# Sus scrofa USP24 (ubiquitin specific peptidase 24) [I3LGC6]

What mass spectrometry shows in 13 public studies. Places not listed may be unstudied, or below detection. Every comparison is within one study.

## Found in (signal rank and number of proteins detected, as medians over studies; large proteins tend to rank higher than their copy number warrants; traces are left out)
  longissimus dorsi muscle | #1900 of 5100 (1 study)
  fermented sausage (Sus scrofa with Lactococcus lactis) | #1300 of 1900 (1 study)
  liver | #2200 of 5600 (1 study)
  granulosa cells | #2200 of 4300 (1 study)
  right atrium | #2500 of 5200 (1 study)
  left atrium | #2700 of 5200 (1 study)
  skeletal muscle | #2100 of 3000 (1 study)
  pancreatic ductal organoids | #3400 of 8300 (1 study)
  left ventricle | #2700 of 5000 (1 study)
  anterior pituitary cells | #3200 of 6400 (1 study)
  endometrium | #2800 of 5100 (1 study)
  right ventricle | #2800 of 5000 (1 study)
  pancreas | #3300 of 6500 (2 studies, 3000 to 3600)
  caudate nucleus | #3200 of 5100 (1 study)
  lung | #4100 of 6100 (1 study)